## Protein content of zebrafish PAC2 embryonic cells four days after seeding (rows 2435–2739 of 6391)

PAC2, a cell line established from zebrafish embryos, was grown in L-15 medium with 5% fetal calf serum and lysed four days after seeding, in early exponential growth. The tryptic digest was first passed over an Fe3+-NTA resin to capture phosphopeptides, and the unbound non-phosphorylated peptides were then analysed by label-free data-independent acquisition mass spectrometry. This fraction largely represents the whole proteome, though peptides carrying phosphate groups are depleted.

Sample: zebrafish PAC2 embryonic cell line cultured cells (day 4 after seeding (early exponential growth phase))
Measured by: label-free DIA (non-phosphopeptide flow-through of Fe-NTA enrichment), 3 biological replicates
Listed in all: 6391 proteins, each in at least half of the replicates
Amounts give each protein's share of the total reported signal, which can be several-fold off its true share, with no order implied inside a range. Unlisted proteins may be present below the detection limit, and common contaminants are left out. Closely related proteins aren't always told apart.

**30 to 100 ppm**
A0A8M1P825
A0A8M2BL61
A0A8M3B3B0
A0A8M3BEE9
A0A8M6YX38
A0A8M6Z399
A0A8M6Z3E7
A0A8M6Z6I4
A0A8M9PT95
A0A8M9QPN0
aak1a non-specific serine/threonine protein kinase [A0A8M2BER3]
aamp Angio-associated migratory cell protein [Q6NW65]
abhd11 sn-1-specific diacylglycerol lipase ABHD11 [Q6DRD9]
abhd12 Lysophosphatidylserine lipase ABHD12 [Q08C93]
abracl Costars family protein ABRACL [Q6TGV7]
acin1a Uncharacterized protein acin1a isoform X1 [A0A8M2BIJ9]
acox1 Acyl-coenzyme A oxidase [F1R071]
acox3 Acyl-coenzyme A oxidase [Q7T2B6]
acsf3 Acyl-CoA synthetase family member 3 [A0A2R8QA86]
afap1l2 Actin filament-associated protein 1-like 2 [A0A8M9QN06]
ak4 Adenylate kinase 4, mitochondrial [Q6NUY0]
AK6 Adenylate kinase isoenzyme 6 [Q6IQD6]
amt Aminomethyltransferase [Q5XJA4]
anln2 Anillin, actin binding protein 2 isoform X5 [A0A8M9PFP1]
ap1g2 AP-1 complex subunit gamma [B0R024]
appl1 DCC-interacting protein 13-alpha [A0A8M9PV15]
arf1 ADP-ribosylation factor [Q803D1]
arhgap35a Rho GTPase-activating protein 35 [E7F8G5]
arhgef1 Rho guanine nucleotide exchange factor 1 isoform X9 [A0A8M6YTG6]
arl2 ADP-ribosylation factor-like protein 2 [Q5XJ51]
arsb Arylsulfatase B [A0A8M9PII1]
ash2l Set1/Ash2 histone methyltransferase complex subunit ASH2 [A0A8M2B2E1]
asmtl Acetylserotonin O-methyltransferase-like [Q7SXW8]
atp13a1 Endoplasmic reticulum transmembrane helix translocase [F1R1X4]
atp2b4 P-type Ca(2+) transporter [Q05AP2]
atp5if1b ATPase inhibitor B, mitochondrial [Q1LYB6]
atp6v1f V-type proton ATPase subunit F [Q6DRK0]
aup1 Lipid droplet-regulating VLDL assembly factor AUP1 [Q6PBN5]
b3gnt7 Hexosyltransferase [Q8UWM4]
bcr BCR activator of RhoGEF and GTPase [F1Q9E9]
blvra Biliverdin reductase A [Q08CI5]
bsg Basigin [A0A0R4ICR8]
cbr1 carbonyl reductase (NADPH) [Q7SYD0]
ccdc6a Ccdc6a protein [Q7ZUC4]
ccn5 WNT1 inducible signaling pathway protein 2 [D0E2V9]
cdk9 Cyclin-dependent kinase 9 [Q7SXE8]
celf1 CUGBP Elav-like family member 1 isoform X9 [A0A8M2BGA1]
cers2b Ceramide synthase 2 [E7F9X7]
chid1 Chitinase domain-containing protein 1 [Q7SYK0]
chkb Ethanolamine kinase [Q1LXT9]
chmp7 Charged multivesicular body protein 7 [Q6PBQ2]
chuk Inhibitor of nuclear factor kappa-B kinase subunit alpha [Q4G3H4]
ciao1 Probable cytosolic iron-sulfur protein assembly protein ciao1 [Q6P0D9]
cmasa N-acylneuraminate cytidylyltransferase A [Q0E671]
cntfr Ciliary neurotrophic factor receptor [A4JYQ0]
coq5 2-methoxy-6-polyprenyl-1,4-benzoquinol methylase, mitochondrial [Q66L51]
coq6 Ubiquinone biosynthesis monooxygenase COQ6, mitochondrial [F1RAX8]
coro7 Coronin [Q4KMD0]
cpt1aa carnitine O-palmitoyltransferase [Q1MTA9]
crabp2a Cellular retinoic acid binding protein type II [Q801Y4]
crb2a Crb2 [Q1A5L2]
ctcf Transcriptional repressor CTCF [Q6JAA4]
ctif CBP80/20-dependent translation initiation factor [E7F6H3]
dbi Acyl-CoA-binding protein [Q6P5L2]
dcaf13 DDB1- and CUL4-associated factor 13 [Q803X4]
dcaf7 DDB1- and CUL4-associated factor 7 [Q7T3E0]
dcun1d5 DCN1-like protein [A0A0R4ITQ3]
dcxr L-xylulose reductase [Q567K5]
ddah2 Dimethylarginine dimethylaminohydrolase 2 [A5PN62]
ddrgk1 DDRGK domain-containing protein 1 [Q6P0E5]
degs1 Sphingolipid delta(4)-desaturase DES1 [Q7T3B5]
dgke Diacylglycerol kinase [A0A8M1NVX4]
dhtkd1 2-oxoadipate dehydrogenase complex component E1 [Q5PRA2]
dhx38 Pre-mRNA-splicing factor ATP-dependent RNA helicase PRP16 [Q6P404]
dip2bb Disco-interacting protein 2 homolog B-A isoform X5 [A0A8M9P9C1]
dis3l2 DIS3-like exonuclease 2 [E7F350]
dnaja3a DnaJ homolog subfamily A member 3, mitochondrial [Q7ZUW0]
dnajb11 DnaJ homolog subfamily B member 11 [A0A8M9QFA3]
dnajb6a DnaJ heat shock protein family (Hsp40) member B6a [Q6DHR2]
dph1 2-(3-amino-3-carboxypropyl)histidine synthase subunit 1 [Q567W6]
dync1li2 Dynein light intermediate chain [F1RB89]
ehhadh Peroxisomal bifunctional enzyme [Q6NYL3]
eif2b2 Translation initiation factor eIF2B subunit beta [Q6NXC7]
eif2b4 Translation initiation factor eIF2B subunit delta [A0A8M2B7A1]
eif3ja Eukaryotic translation initiation factor 3 subunit J-A [Q7SXU0]
eif4e3 Eukaryotic translation initiation factor 4E type 3 [Q66HY7]
elovl1b Elongation of very long chain fatty acids protein 1 [A0A0R4IT00]
elp1 Elongator complex protein 1 [A0A0R4IJ07]
emc7 Endoplasmic reticulum membrane protein complex subunit 7 [Q5TYV0]
ephb4a Ephrin type-B receptor 4a [O73875]
ergic2 Endoplasmic reticulum-Golgi intermediate compartment protein 2 [Q7T2D4]
ergic3 Endoplasmic reticulum-Golgi intermediate compartment protein 3 [Q803I2]
erh Enhancer of rudimentary homolog [Q98874]
esf1 ESF1 homolog [B8JKQ1]
etfdh Electron transfer flavoprotein-ubiquinone oxidoreductase [Q66I16]
exosc5 Exosome complex component RRP46 [A0A8M1NAS6]
fahd2a Fumarylacetoacetate hydrolase domain-containing protein 2A [Q6NWI6]
farp1 FERM, ARHGEF and pleckstrin domain-containing protein 1 [A0A8M6Z6P5]
fn1a Fibronectin [B0S602]
gatd1 Glutamine amidotransferase-like class 1 domain-containing protein 1 [Q3B7H1]
gatd3 Glutamine amidotransferase-like class 1 domain-containing protein 3, mitochondrial [F1QCN0]
gbp2 Guanylate-binding protein 2 [E9QF26]
ggps1 Geranylgeranyl pyrophosphate synthase [A0A8M6Z9I5]
gipc1 GAIP c-terminus interacting protein 1 [Q6B337]
glrx5 Glutaredoxin-related protein 5, mitochondrial [Q6PBM1]
glsa glutaminase [A0A8M2B8I6]
gnai1 Guanine nucleotide-binding protein G(i) subunit alpha-1 [Q7T3D3]
gnaia Adenylate cyclase-inhibiting G alpha protein [Q7ZW82]
grk3 G protein-coupled receptor kinase [A0A2R8QPB8]
hacd3 Very-long-chain (3R)-3-hydroxyacyl-CoA dehydratase [Q7SY06]
hgh1 Protein HGH1 homolog [Q6DGR4]
hmga1a High mobility group protein HMG-I/HMG-Y [E9QD31]
hspa12b HSPA12B [Q0R4G9]
idi1 isopentenyl-diphosphate Delta-isomerase [F1QVG2]
inpp5l inositol-polyphosphate 5-phosphatase [Q2YDR0]
iqgap3 IQGAP3 protein [A0A0F7EVQ6]
itgb1a Integrin beta [F1QG85]
itm2ba Integral membrane protein 2 [Q803H7]
itsn1 Intersectin-1 [A0A8M2BI58]
kank2 KN motif and ankyrin repeat domain-containing protein 2 [X1WE18]
kank4 KN motif and ankyrin repeat domain-containing protein 4 isoform X1 [A0A8M2BDE3]
lamtor2 Ragulator complex protein LAMTOR2 [Q6DEG4]
lamtor3 Ragulator complex protein LAMTOR3 [B8JJN5]
las1l LAS1-like ribosome biogenesis factor [A2CF03]
ldlra Low density lipoprotein receptor a [E9QGD4]
letm1 Mitochondrial proton/calcium exchanger protein [A0A8M2B3G3]
LOC564748 Leucine-rich repeat neuronal protein 4 isoform X1 [A0A2R8RVM5]
lsp1a Uncharacterized protein lsp1a isoform X1 [A0A8M1RN68]
man1a1 alpha-1,2-Mannosidase [Q5RHM7]
map3k20b Protein kinase Npk isoform 1 [I3ISI6]
mapk8 Mitogen-activated protein kinase 8 [Q9DGD9]
mapkap1 Target of rapamycin complex 2 subunit MAPKAP1 [E7EZP2]
meak7 MTOR-associated protein MEAK7 [Q1LWV7]
med16 Mediator of RNA polymerase II transcription subunit 16 [A0A2R8Q3Q1]
med23 Mediator of RNA polymerase II transcription subunit 23 [A0A8M2B7H3]
mettl1 tRNA (guanine-N(7)-)-methyltransferase [Q5XJ57]
mideasb ELM2 and Myb/SANT-like domain containing 1b [E7FFR7]
mlec Malectin [A9C3P0]
mmab Corrinoid adenosyltransferase MMAB [A2BGN0]
mon2 Protein MON2 homolog [A0A8M9PYL9]
mpdz Multiple PDZ domain protein isoform X8 [A0A8M3B4L4]
mpst Sulfurtransferase [A4QP04]
mrpl20 Large ribosomal subunit protein bL20m [Q0P478]
mrpl47 Large ribosomal subunit protein uL29m [E7F6A5]
mrpl9 Large ribosomal subunit protein bL9m [A8E5P5]
mrps17 Small ribosomal subunit protein uS17m [Q503X4]
mrps22 28S ribosomal protein S22, mitochondrial [A5PLF9]
mrps24 Small ribosomal subunit protein uS3m [Q502C1]
mrps27 Small ribosomal subunit protein mS27 [Q6AXL6]
mtmr9 Myotubularin-related protein 9 [Q5RHK5]
mvd Diphosphomevalonate decarboxylase [Q5U403]
myo1b Unconventional myosin-Ib [A0A8M1QLB6]
myofl Myoferlin [A0A8N7T5L8]
naa40 N-alpha-acetyltransferase 40 [Q568K5]
ncapd3 Condensin-2 complex subunit D3 [Q7SZF2]
ncapg Condensin complex subunit 3 [F1QJY8]
ndufb10 NADH dehydrogenase [ubiquinone] 1 beta subcomplex subunit 10 [Q6PC16]
nexn Nexilin [A2BEV6]
nfyc Nuclear transcription factor Y subunit gamma [A0A8M3B3Q2]
noc4l Nucleolar complex protein 4 homolog [Q4VBT2]
nop53 Ribosome biogenesis protein NOP53 [Q32LR6]
nsmce4a Non-structural maintenance of chromosomes element 4 [Q504G2]
nubp1 Cytosolic Fe-S cluster assembly factor nubp1 [Q6P298]
nvl Nuclear VCP-like [Q803I9]
osbpl1a Oxysterol-binding protein [A0A8M9Q392]
oxct1a Succinyl-CoA:3-ketoacid-coenzyme A transferase [Q6AZB2]
palm1b Paralemmin-1 [A0A2R8RTM3]
pard6a Partitioning defective 6 alpha [A6YIE1]
parp2 Poly [ADP-ribose] polymerase [A0A8M9QIR2]
patl1 Protein PAT1 homolog 1 [A2RRV3]
pcyox1l Prenylcysteine oxidase 1-like isoform X1 [A0A8M3AX62]
pdcd5 Programmed cell death protein 5 [Q7ZUZ4]
pdgfra Platelet-derived growth factor receptor alpha [Q9DE49]
pelp1 Proline-, glutamic acid- and leucine-rich protein 1 [F1RE30]
pfdn5 Prefoldin subunit 5 [A9JT16]
pfkfb1 6-phosphofructo-2-kinase/fructose-2, 6-bisphosphatase 1 isoform X1 [A2AR70]
pgam5 Serine/threonine-protein phosphatase PGAM5, mitochondrial [Q502L2]
pggt1b Geranylgeranyl transferase type-1 subunit beta [Q4V8Z9]
phax Phosphorylated adapter RNA export protein [Q68EH5]
phldb2a Pleckstrin homology-like domain family B member 2 isoform X10 [A0A8M2BJX9]
phpt1 14 kDa phosphohistidine phosphatase [Q6DC18]
pi4kaa Phosphatidylinositol 4-kinase alpha [A0A8M2BJV9]
pid1 PTB-containing, cubilin and LRP1-interacting protein [Q5BJ04]
pik3r1 Phosphatidylinositol 3-kinase regulatory subunit alpha [B0S6V7]
pin1 Peptidyl-prolyl cis-trans isomerase [Q6PBX1]
pisd Phosphatidylserine decarboxylase proenzyme, mitochondrial [A0A8M6YY80]
plekha8 Pleckstrin homology domain-containing family A member 8 [Q5U3N0]
plex9.1 exodeoxyribonuclease III [E7FAN2]
plod1a Procollagen-lysine,2-oxoglutarate 5-dioxygenase 1 [A8WIN7]
pnkp Bifunctional polynucleotide phosphatase/kinase [A0A0R4IRS4]
polr2f DNA-directed RNA polymerases I, II, and III subunit RPABC2 [Q6DGS5]
pomp Proteasome maturation protein [Q6DGT9]
ppfia1 Liprin-alpha-1 [A9JR75]
ppig peptidylprolyl isomerase [Q7ZYY1]
ppil4 Peptidyl-prolyl cis-trans isomerase [A5PM92]
ppp2r2d Serine/threonine-protein phosphatase 2A 55 kDa regulatory subunit B delta isoform [Q6NY64]
preb Prolactin regulatory element-binding [Q6DHN1]
prim2 DNA primase large subunit [Q6TGV8]
prmt7 Protein arginine N-methyltransferase 7 [A2AV36]
prpf31 U4/U6 small nuclear ribonucleoprotein Prp31 [Q7SXM7]
prpsap1 Phosphoribosyl pyrophosphate synthase-associated protein 1 [Q6GML2]
ptbp2b Polypyrimidine tract-binding protein 2b isoform X1 [A0A8M2BAH6]
ptpn2b Tyrosine-protein phosphatase non-receptor type [Q803R3]
ptpra Receptor-type tyrosine-protein phosphatase alpha [A0A8M9P361]
pycr1a Pyrroline-5-carboxylate reductase [Q6P971]
Q6PI45
qtrt1 Queuine tRNA-ribosyltransferase catalytic subunit 1 [Q7SYK1]
rab21 Ras-related protein Rab-21 [Q08BX0]
rab23 Ras-related protein Rab-23 [Q503R5]
rab39ba RAB39B, member RAS oncogene family a [A5PLA1]
rab5c small monomeric GTPase [Q7ZVP2]
rab8b small monomeric GTPase [A5PLC7]
rabl6b Rab-like protein 6 isoform X1 [A0A8M9PL07]
ranbp10 Ran-binding protein 10 [Q1LUS8]
rbbp7 Histone-binding protein RBBP7 [Q7ZTY4]
rbms2b RNA-binding motif, single-stranded-interacting protein 2b [Q6DGB5]
reep5 Receptor expression-enhancing protein 5 [Q6PBX9]
rhoj Ras homolog family member J [Q5TZD5]
ric8b Chaperone Ric-8B [Q6DRJ9]
rimklb Beta-citrylglutamate synthase B [Q66HZ2]
rock1 Rho-associated protein kinase [A0A0R4IVY5]
rpl23a Large ribosomal subunit protein uL23 [Q6Q416]
rsl1d1 Ribosomal L1 domain-containing protein 1 [F1R8M8]
rtn4a Reticulon [Q4G5W2]
rtn4b Reticulon [Q4G5V0]
rwdd RWD domain-containing 4 [F1QK30]
sap30bp SAP30-binding protein [F1QJR8]
scinlb Macrophage-capping protein [A5PMZ3]
sdf2l1 Stromal cell-derived factor 2-like 1 [A2BIR7]
sec22bb Vesicle-trafficking protein SEC22b-B [Q7SXP0]
sec31b Protein transport protein Sec31A [E7F114]
sema3c Semaphorin-3C [A0A8M6Z658]
sept4b Septin [A0A0G2KQA6]
serpine1 Plasminogen activator inhibitor 1 [A8WGQ0]
sgta Small glutamine-rich tetratricopeptide repeat-containing protein alpha [Q6NXA1]
sh3pxd2a SH3 and PX domain-containing protein 2A [Q1LYG0]
si:ch211-66k16.27 Apoptosis-associated speck-like protein containing a CARD isoform X1 [A0A8M9PG92]
si:dkey-119m7.4 Si:dkey-119m7.4 [Q5SNS7]
si:dkey-17o15.2 Si:dkey-17o15.2 [A0A8M9PK10]
si:dkey-251i10.3 Uncharacterized protein isoform X1 [A0A8M2BCW9]
si:dkey-4e7.3 Uncharacterized protein isoform X1 [A0A8M2BES5]
si:dkey-78a14.5 arylamine N-acetyltransferase [A0A8M2BGE0]
slain2 SLAIN motif-containing protein 2 isoform X1 [A0A8M3AW67]
slit2 Slit homolog 1 protein [A0A8M9PJA0]
slkb non-specific serine/threonine protein kinase [B8A4S3]
smad2 Mothers against decapentaplegic homolog 2 [Q9I9P9]
smfn Oligoribonuclease, mitochondrial [F1QNX9]
smx5 U6 snRNA-associated Sm-like protein LSm2 [Q5RKP8]
snrpa U1 small nuclear ribonucleoprotein A [Q6P2T1]
spcs1 Signal peptidase complex subunit 1 [Q499B2]
sri Sorcin [F1R4I7]
srp14 Signal recognition particle 14 kDa protein [Q4V9I5]
srp19 Signal recognition particle 19 kDa protein [Q7T3C9]
srsf2a Serine/arginine-rich splicing factor 2 [Q7ZV13]
srsf2b Serine/arginine-rich splicing factor 2 [Q6NZT9]
srsf6b Serine and arginine rich splicing factor 6b [Q5M9N3]
stard13a StAR-related lipid transfer protein 13 [A0A8M2BK03]
stard13b StAR-related lipid transfer protein 13 [A0A2R8QSF6]
stk26 non-specific serine/threonine protein kinase [B1WB98]
sult1st1 Cytosolic sulfotransferase 1 [Q6PH37]
sumf2 Inactive C-alpha-formylglycine-generating enzyme 2 [Q5XJ75]
svild Supervillin d [A0A0R4ICW1]
sympk Symplekin [A0A0R4I9D6]
tars2 threonine--tRNA ligase [A0A8M9PJQ9]
tbcd Tubulin-specific chaperone D [A0A0R4IXD9]
tcerg1b Transcription elongation regulator 1 [A0A8M3AU80]
tecrb Very-long-chain enoyl-CoA reductase [Q7T390]
timm10b Mitochondrial import inner membrane translocase subunit Tim10 B [Q568N4]
timm13 Mitochondrial import inner membrane translocase subunit Tim13 [Q6DGJ3]
timm17a Mitochondrial import inner membrane translocase subunit TIM17 [Q6NZZ0]
timm23 Mitochondrial import inner membrane translocase subunit Tim23 [Q7T2P6]
tmco1 Calcium load-activated calcium channel [Q6DGW9]
tmed8 Protein TMED8 isoform X1 [A0A2R8QAR5]
tnfaip6 Tumor necrosis factor-inducible gene 6 protein [B0UY56]
tnfrsfa Tumor necrosis factor receptor superfamily, member a precursor [A0A8M1P718]
tnpo2a Transportin 2 (Importin 3, Karyopherin beta 2b) [Q68EK8]
tnpo2b Transportin-2 [A0A8M9PNK8]
tor2a Torsin [Q4V8W5]
trappc8 Trafficking protein particle complex subunit 8 isoform X2 [A0A8M6Z3E9]
trim107 E3 ubiquitin-protein ligase TRIM21 [F1R358]
trmt1 tRNA (guanine(26)-N(2))-dimethyltransferase [A0A8M3B710]
ttl Tubulin--tyrosine ligase [F1QP95]
twf1a Twinfilin-1 [Q6PEI5]
txnrd3 thioredoxin-disulfide reductase (NADPH) [A0A8M1PCD1]
uba6 Ubiquitin-like modifier-activating enzyme 6 [A0A8M9PY01]
ubap2a Ubiquitin-associated protein 2a isoform X5 [A0A8M2B877]
ube2j1 Ubiquitin-conjugating enzyme E2 J1 [Q6P7Y0]
ube2kb Ubiquitin-conjugating enzyme E2 K [Q5PR60]
ubl5 Ubiquitin-like protein 5 [Q7SXF2]
ublcp1 Ubiquitin-like domain-containing CTD phosphatase 1 [Q6DI37]
ugp2a UTP--glucose-1-phosphate uridylyltransferase [A0A8M2B230]
umps Uridine 5'-monophosphate synthase [B8JLL1]
vps53 Vacuolar protein sorting-associated protein 53 homolog [E7FAG0]
wbp11 WW domain-binding protein 11 [Q6P0D5]
wdr91 WD repeat-containing protein 91 [Q6TEN6]
wls Protein wntless homolog [F2Z4U3]
wtap Pre-mRNA-splicing regulator WTAP [Q7SXL7]
wu:fj29h11 Wu:fj29h11 [A0A0R4IS14]
xab2 Pre-mRNA-splicing factor SYF1 [Q1LY92]
xrcc1 DNA repair protein XRCC1 [F1QXI2]
xrcc4 DNA repair protein XRCC4 [A0A2R8RHK7]
zgc:101858 Uncharacterized protein LOC449555 [Q642M8]
zgc:103508 BPTF-associated chromatin complex component 1 [Q5PR52]
zgc:55558 small monomeric GTPase [Q7ZUL8]
zwilch Protein zwilch homolog [A5WWB6]